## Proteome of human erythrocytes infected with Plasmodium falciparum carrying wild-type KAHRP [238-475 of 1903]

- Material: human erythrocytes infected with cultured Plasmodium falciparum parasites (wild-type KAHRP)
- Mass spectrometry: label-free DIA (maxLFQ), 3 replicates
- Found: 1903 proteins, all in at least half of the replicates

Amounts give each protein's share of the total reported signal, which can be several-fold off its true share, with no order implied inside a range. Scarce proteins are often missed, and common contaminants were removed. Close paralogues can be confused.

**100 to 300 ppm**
Aquaporin-1 (AQP1) from Homo sapiens; ADP-ribosylation factor 3 (ARF3/ARF1) from Homo sapiens; ADP-ribosylation factor 5 (ARF5) from Homo sapiens; Plasma membrane calcium-transporting ATPase 4 (ATP2B4) from Homo sapiens; Complement C1q subcomponent subunit B (C1QB) from Homo sapiens; T-complex protein 1 subunit gamma (CCT3) from Homo sapiens; T-complex protein 1 subunit epsilon (CCT5) from Homo sapiens; NADH-cytochrome b5 reductase 3 (CYB5R3) from Homo sapiens; Eukaryotic initiation factor 4A-I (EIF4A1) from Homo sapiens; Guanine nucleotide-binding protein G(i) subunit alpha-2 (GNAI2) from Homo sapiens; Heat shock 70 kDa protein 1A (HSPA1A/HSPA1B) from Homo sapiens; Isocitrate dehydrogenase [NADP], mitochondrial (IDH2) from Homo sapiens; L-lactate dehydrogenase A chain (LDHA) from Homo sapiens; L-lactate dehydrogenase B chain (LDHB) from Homo sapiens; Malate dehydrogenase, cytoplasmic (MDH1) from Homo sapiens; Nucleoside diphosphate kinase A (NME1) from Homo sapiens; Vesicle-fusing ATPase (NSF) from Homo sapiens; Nuclear transport factor 2 (NUTF2) from Homo sapiens; methionine--tRNA ligase (PFLG_00117) from Plasmodium falciparum; PST-A protein (PFLG_00215) from Plasmodium falciparum; Octapeptide-repeat antigen (PFLG_00417) from Plasmodium falciparum; Splicing factor 3b (PFLG_00664) from Plasmodium falciparum; Tryptophan/threonine-rich antigen (PFLG_00687) from Plasmodium falciparum; Uncharacterized protein (PFLG_00871) from Plasmodium falciparum; BT1 family protein (PFLG_00936) from Plasmodium falciparum; Uncharacterized protein (PFLG_01032) from Plasmodium falciparum; DNA-directed RNA polymerase subunit beta (PFLG_01084) from Plasmodium falciparum; DNA sliding clamp PCNA (PFLG_01094) from Plasmodium falciparum; Kelch domain-containing protein (PFLG_01101) from Plasmodium falciparum.
Actin-2 (PFLG_01171) from Plasmodium falciparum; Tat-binding protein (PFLG_01382) from Plasmodium falciparum; 6-Cys domain-containing protein (PFLG_01410) from Plasmodium falciparum; Cyanocobalamin reductase (cyanide-eliminating) (PFLG_01438) from Plasmodium falciparum; Replication protein A large subunit (PFLG_01500) from Plasmodium falciparum; T-complex protein 1 subunit alpha (PFLG_01619) from Plasmodium falciparum; pyridoxal 5'-phosphate synthase (glutamine hydrolyzing) (PFLG_01680) from Plasmodium falciparum; Uncharacterized protein (PFLG_01812) from Plasmodium falciparum; carbamoyl-phosphate synthase (ammonia) (PFLG_01829) from Plasmodium falciparum; Erythrocyte membrane protein (PFLG_01875) from Plasmodium falciparum; Asparagine-rich antigen (PFLG_01910) from Plasmodium falciparum; Erythrocyte membrane protein pfemp3 (PFLG_01929) from Plasmodium falciparum; Adenosine deaminase (PFLG_02092) from Plasmodium falciparum; Oxoglutarate/malate translocator protein (PFLG_02148) from Plasmodium falciparum; Multiprotein bridging factor type 1 (PFLG_02162) from Plasmodium falciparum; Ubiquitin-conjugating enzyme (PFLG_02169) from Plasmodium falciparum; Uncharacterized protein (PFLG_02170) from Plasmodium falciparum; GMP synthase [glutamine-hydrolyzing] (PFLG_02177) from Plasmodium falciparum; Falcipain-2 (PFLG_02297) from Plasmodium falciparum; Eukaryotic translation initiation factor 3 subunit A (PFLG_02400) from Plasmodium falciparum; Transmembrane protein tmp21 (PFLG_02466) from Plasmodium falciparum; Merozoite surface protein C-terminal domain-containing protein (PFLG_02495) from Plasmodium falciparum; Nucleolar protein 56 (PFLG_02627) from Plasmodium falciparum; Pre-mRNA splicing factor (PFLG_02682) from Plasmodium falciparum; Rab GDP dissociation inhibitor (PFLG_02790) from Plasmodium falciparum; Serine-threonine kinase receptor-associated protein (PFLG_02834) from Plasmodium falciparum; Uncharacterized protein (PFLG_03148) from Plasmodium falciparum; Mitochondrial import receptor subunit tom40 (PFLG_03157) from Plasmodium falciparum; cAMP-dependent protein kinase type I-alpha regulatory subunit (PRKAR1A) from Homo sapiens.
Proteasome subunit alpha type-1 (PSMA1) from Homo sapiens; Proteasome subunit alpha type-5 (PSMA5) from Homo sapiens; Proteasome subunit alpha type-6 (PSMA6) from Homo sapiens; Ras-related protein Rab-6A (RAB6A) from Homo sapiens; Protein transport protein Sec61 subunit alpha isoform 1 (SEC61A1) from Homo sapiens; Methanethiol oxidase (SELENBP1) from Homo sapiens; Solute carrier family 2, facilitated glucose transporter member 3 (SLC2A3) from Homo sapiens; Ferroportin (SLC40A1) from Homo sapiens; Stress-induced-phosphoprotein 1 (STIP1) from Homo sapiens; Small VCP/p97-interacting protein (SVIP) from Homo sapiens; Heterogeneous nuclear ribonucleoprotein Q (SYNCRIP) from Homo sapiens; 14-3-3 protein zeta/delta (YWHAZ) from Homo sapiens.

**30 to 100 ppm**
ATP-binding cassette sub-family E member 1 (ABCE1) from Homo sapiens; Low molecular weight phosphotyrosine protein phosphatase (ACP1) from Homo sapiens; Gamma-adducin (ADD3) from Homo sapiens; Delta-aminolevulinic acid dehydratase (ALAD) from Homo sapiens; Fructose-bisphosphate aldolase A (ALDOA) from Homo sapiens; Annexin A4 (ANXA4) from Homo sapiens; Apolipoprotein A-II (APOA2) from Homo sapiens; Sodium/potassium-transporting ATPase subunit alpha-1 (ATP1A1) from Homo sapiens; Biliverdin reductase A (BLVRA) from Homo sapiens; C4b-binding protein beta chain (C4BPB) from Homo sapiens; Carbonic anhydrase 3 (CA3) from Homo sapiens; Calnexin (CANX) from Homo sapiens; T-complex protein 1 subunit delta (CCT4) from Homo sapiens; T-complex protein 1 subunit theta (CCT8) from Homo sapiens; Complement decay-accelerating factor (CD55) from Homo sapiens; Cell division control protein 42 homolog (CDC42) from Homo sapiens; CDGSH iron-sulfur domain-containing protein 2 (CISD2) from Homo sapiens; Clathrin heavy chain 1 (CLTC) from Homo sapiens; COP9 signalosome complex subunit 4 (COPS4) from Homo sapiens; Casein kinase I isoform delta (CSNK1D/CSNK1E) from Homo sapiens.
Probable ATP-dependent RNA helicase DDX23 (DDX23) from Homo sapiens; DnaJ homolog subfamily B member 1 (DNAJB1) from Homo sapiens; Eukaryotic initiation factor 4A-III (EIF4A3) from Homo sapiens; Eukaryotic translation initiation factor 5A-1 (EIF5A) from Homo sapiens; Coagulation factor X (F10) from Homo sapiens; Junctional adhesion molecule A (F11R) from Homo sapiens; F-box only protein 7 (FBXO7) from Homo sapiens; Neutral alpha-glucosidase AB (GANAB) from Homo sapiens; ATPase GET3 (GET3) from Homo sapiens; Guanine nucleotide-binding protein G(i) subunit alpha-3 (GNAI3) from Homo sapiens; Guanine nucleotide-binding protein G(I)/G(S)/G(T) subunit beta-2 (GNB2) from Homo sapiens; Hydroxyacylglutathione hydrolase, mitochondrial (HAGH) from Homo sapiens; Immunoglobulin heavy constant alpha 1 (IGHA1) from Homo sapiens; Immunoglobulin lambda constant 2 (IGLC2/IGLC3) from Homo sapiens; Inter-alpha-trypsin inhibitor heavy chain H4 (ITIH4) from Homo sapiens; GTPase KRas (KRAS) from Homo sapiens; Vesicular integral-membrane protein VIP36 (LMAN2) from Homo sapiens; Mannose-P-dolichol utilization defect 1 protein (MPDU1) from Homo sapiens; C-1-tetrahydrofolate synthase, cytoplasmic (MTHFD1) from Homo sapiens; Alpha-soluble NSF attachment protein (NAPA) from Homo sapiens.
Nicotinate phosphoribosyltransferase (NAPRT) from Homo sapiens; Protein disulfide-isomerase (P4HB) from Homo sapiens; Poly(rC)-binding protein 1 (PCBP1) from Homo sapiens; Protein-L-isoaspartate(D-aspartate) O-methyltransferase (PCMT1) from Homo sapiens; Protein disulfide-isomerase A3 (PDIA3) from Homo sapiens; Helicase (PFLG_00187) from Plasmodium falciparum; Helicase (PFLG_00188) from Plasmodium falciparum; Glutamate dehydrogenase (PFLG_00225) from Plasmodium falciparum; Pre-mRNA splicing factor (PFLG_00388) from Plasmodium falciparum; Ribosome biogenesis protein NSA2 homolog (PFLG_00455) from Plasmodium falciparum; Integral membrane protein (PFLG_00470) from Plasmodium falciparum; Eukaryotic translation initiation factor 2 alpha subunit (PFLG_00472) from Plasmodium falciparum; Phospholipid-transporting ATPase (PFLG_00477) from Plasmodium falciparum; 26s proteasome subunit p55 (PFLG_00522) from Plasmodium falciparum; ATP synthase subunit beta (PFLG_00583) from Plasmodium falciparum; DOP1 N-terminal domain-containing protein (PFLG_00591) from Plasmodium falciparum; Coatomer subunit zeta (PFLG_00599) from Plasmodium falciparum; Coatomer alpha subunit (PFLG_00618) from Plasmodium falciparum; Coatomer alpha subunit (PFLG_00619) from Plasmodium falciparum; RuvB-like helicase (PFLG_00651) from Plasmodium falciparum.
CRA domain-containing protein (PFLG_00688) from Plasmodium falciparum; Bromo domain-containing protein (PFLG_00843) from Plasmodium falciparum; Guanylate-binding protein N-terminal domain-containing protein (PFLG_00875) from Plasmodium falciparum; Coatomer subunit gamma (PFLG_00878) from Plasmodium falciparum; Uncharacterized protein (PFLG_00882) from Plasmodium falciparum; Ring-infected erythrocyte surface antigen (PFLG_01037) from Plasmodium falciparum; Phosphoinositide phosphatase (PFLG_01048) from Plasmodium falciparum; Uncharacterized protein (PFLG_01074) from Plasmodium falciparum; 60S ribosomal protein L23a (PFLG_01102) from Plasmodium falciparum; 26S proteasome non-ATPase regulatory subunit 4 (PFLG_01112) from Plasmodium falciparum; Uncharacterized protein (PFLG_01114) from Plasmodium falciparum; Vacuolar ATP synthase subunit H (PFLG_01141) from Plasmodium falciparum; Glycylpeptide N-tetradecanoyltransferase (PFLG_01175) from Plasmodium falciparum; DNA-directed RNA polymerase subunit (PFLG_01213) from Plasmodium falciparum; Multi-pass transmembrane protein (PFLG_01257) from Plasmodium falciparum; Cell division protein FtsH (PFLG_01275) from Plasmodium falciparum; RRM domain-containing protein (PFLG_01282) from Plasmodium falciparum; AP2/ERF domain-containing protein (PFLG_01287) from Plasmodium falciparum; Bromodomain/ankyrin repeat containing protein (PFLG_01345) from Plasmodium falciparum; Uncharacterized protein (PFLG_01380) from Plasmodium falciparum.
hydroxyacylglutathione hydrolase (PFLG_01434) from Plasmodium falciparum; T-complex protein 1 subunit eta (PFLG_01449) from Plasmodium falciparum; pyruvate kinase (PFLG_01465) from Plasmodium falciparum; SNF2 family domain-containing protein (PFLG_01475) from Plasmodium falciparum; Chaperone ClpB (PFLG_01492) from Plasmodium falciparum; Coatomer subunit beta (PFLG_01494) from Plasmodium falciparum; Erythrocyte membrane protein pfemp3 (PFLG_01567) from Plasmodium falciparum; Uncharacterized protein (PFLG_01584) from Plasmodium falciparum; Uncharacterized protein (PFLG_01604) from Plasmodium falciparum; FACT complex subunit (PFLG_01687) from Plasmodium falciparum; Tubulin alpha chain (PFLG_01707) from Plasmodium falciparum; Plasmepsin-2 (PFLG_01711) from Plasmodium falciparum; Dihydroorotate dehydrogenase (quinone), mitochondrial (PFLG_01721) from Plasmodium falciparum; Asparagine-rich protein (PFLG_01731) from Plasmodium falciparum; Sulfate transporter (PFLG_01787) from Plasmodium falciparum; Coatomer subunit beta' (PFLG_01790) from Plasmodium falciparum; non-specific serine/threonine protein kinase (PFLG_01798) from Plasmodium falciparum; Eukaryotic translation initiation factor 3 (PFLG_01804) from Plasmodium falciparum; transketolase (PFLG_01906) from Plasmodium falciparum; Transcription elongation factor SPT5 (PFLG_01907) from Plasmodium falciparum.
very-long-chain (3R)-3-hydroxyacyl-CoA dehydratase (PFLG_01923) from Plasmodium falciparum; Importin N-terminal domain-containing protein (PFLG_01970) from Plasmodium falciparum; Phosphatidylserine decarboxylase proenzyme (PFLG_02006) from Plasmodium falciparum; Asparagine-rich antigen (PFLG_02066) from Plasmodium falciparum; RNA binding protein (PFLG_02096) from Plasmodium falciparum; Acid phosphatase (PFLG_02248) from Plasmodium falciparum; Hemolysin (PFLG_02260) from Plasmodium falciparum; Phospholipid-transporting ATPase (PFLG_02267) from Plasmodium falciparum; Mitochondrial import inner membrane translocase (PFLG_02283) from Plasmodium falciparum; Eukaryotic translation initiation factor 3 subunit M (PFLG_02362) from Plasmodium falciparum; Uncharacterized protein (PFLG_02375) from Plasmodium falciparum; Insulinase (PFLG_02396) from Plasmodium falciparum; Uncharacterized protein (PFLG_02411) from Plasmodium falciparum; NTF2 domain-containing protein (PFLG_02436) from Plasmodium falciparum; protein disulfide-isomerase (PFLG_02464) from Plasmodium falciparum; Karyopherin beta (PFLG_02536) from Plasmodium falciparum; Importin N-terminal domain-containing protein (PFLG_02558) from Plasmodium falciparum; Serine-threonine kinase receptor-associated protein (PFLG_02594) from Plasmodium falciparum; 6-phosphogluconate dehydrogenase, decarboxylating (PFLG_02607) from Plasmodium falciparum; 3CCCH domain-containing protein (PFLG_02701) from Plasmodium falciparum.
Vacuolar ATP synthase subunit F (PFLG_02779) from Plasmodium falciparum; Uncharacterized protein (PFLG_02797) from Plasmodium falciparum; Uncharacterized protein (PFLG_02842) from Plasmodium falciparum; Inosine-5'-monophosphate dehydrogenase (PFLG_02843) from Plasmodium falciparum; MI domain-containing protein (PFLG_02865) from Plasmodium falciparum; UDP-galactose transporter (PFLG_02934) from Plasmodium falciparum; Uncharacterized protein (PFLG_03127) from Plasmodium falciparum; Uncharacterized protein (PFLG_03149) from Plasmodium falciparum; 6-phosphogluconate dehydrogenase, decarboxylating (PGD) from Homo sapiens; Phosphoglycerate kinase 1 (PGK1) from Homo sapiens; Piezo-type mechanosensitive ion channel component 1 (PIEZO1) from Homo sapiens; Proteolipid protein 2 (PLP2) from Homo sapiens; Serum paraoxonase/arylesterase 1 (PON1) from Homo sapiens; Serine/threonine-protein phosphatase 2A 65 kDa regulatory subunit A alpha isoform (PPP2R1A) from Homo sapiens; Peroxiredoxin-1 (PRDX1) from Homo sapiens; Ribose-phosphate pyrophosphokinase 1 (PRPS1) from Homo sapiens; Proteasome subunit alpha type-2 (PSMA2) from Homo sapiens; Proteasome subunit alpha type-3 (PSMA3) from Homo sapiens; Proteasome subunit alpha type-4 (PSMA4) from Homo sapiens; Proteasome subunit alpha type-7 (PSMA7) from Homo sapiens.
Proteasome subunit beta type-1 (PSMB1) from Homo sapiens; Proteasome subunit beta type-2 (PSMB2) from Homo sapiens; Proteasome subunit beta type-4 (PSMB4) from Homo sapiens; Proteasome subunit beta type-6 (PSMB6) from Homo sapiens; 26S proteasome regulatory subunit 4 (PSMC1) from Homo sapiens; Proteasome inhibitor PI31 subunit (PSMF1) from Homo sapiens; Ras-related protein Rab-19 (RAB19) from Homo sapiens; Ras-related protein Rab-5B (RAB5B) from Homo sapiens; Ras-related protein Rap-1A (RAP1A) from Homo sapiens; Ras-related protein Rap-2b (RAP2B) from Homo sapiens; Blood group Rh(D) polypeptide (RHD) from Homo sapiens; Protein XRP2 (RP2) from Homo sapiens; Reticulon-3 (RTN3) from Homo sapiens; RuvB-like 2 (RUVBL2) from Homo sapiens; Phosphatidylinositol-3-phosphatase SAC1 (SACM1L) from Homo sapiens; Semaphorin-7A (SEMA7A) from Homo sapiens; Alpha-1-antitrypsin (SERPINA1) from Homo sapiens; Equilibrative nucleobase transporter 1 (SLC43A3) from Homo sapiens; Sorcin (SRI) from Homo sapiens; Transaldolase (TALDO1) from Homo sapiens.
Protein-glutamine gamma-glutamyltransferase 2 (TGM2) from Homo sapiens; Transmembrane 9 superfamily member 4 (TM9SF4) from Homo sapiens; Ubiquitin-conjugating enzyme E2 L3 (UBE2L3) from Homo sapiens; Ubiquitin-conjugating enzyme E2 N (UBE2N) from Homo sapiens; Ubiquitin carboxyl-terminal hydrolase 14 (USP14) from Homo sapiens; Vesicle-associated membrane protein-associated protein A (VAPA) from Homo sapiens; Transitional endoplasmic reticulum ATPase (VCP) from Homo sapiens; 14-3-3 protein theta (YWHAQ) from Homo sapiens.